## NCU04579 – dihydroxy-acid dehydratase in Neurospora crassa

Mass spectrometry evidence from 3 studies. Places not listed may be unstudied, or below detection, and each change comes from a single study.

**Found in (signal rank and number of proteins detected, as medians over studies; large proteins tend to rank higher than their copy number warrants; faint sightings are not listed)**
* conidia  rank 160 of 3600 (1 study)
* mycelium  rank 170 of 3600 (1 study)
* cultured cells  rank 220 of 3200 (2 studies, 190 to 260)